acpP Acyl carrier protein, Pseudomonas putida

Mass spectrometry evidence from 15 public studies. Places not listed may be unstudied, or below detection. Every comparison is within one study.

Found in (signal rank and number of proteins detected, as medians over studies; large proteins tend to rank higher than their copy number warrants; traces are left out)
cultured cells [rank 160 of 2000 (15 studies, middle half 100 to 190)]

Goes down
acetate vs glucose as carbon source [Pseudomonas putida KT2440 wild-type strain cultures]: 2.4-fold (n=3)
glucose with acetate vs glucose alone [Pseudomonas putida KT2440 wild-type strain cultures]: 3.4-fold (n=3)
acetate-evolved clone vs parental strain, both grown in 100 mM acetate [genome-reduced Pseudomonas putida KT2440 SEM1.4 cells grown on acetate minimal medium]: 2.9-fold (n=4)
gacA E197K and fabB L77P double mutant vs parental strain, both grown in 100 mM acetate [genome-reduced Pseudomonas putida KT2440 SEM1.4 cells grown on acetate minimal medium]: 2.3-fold (n=4)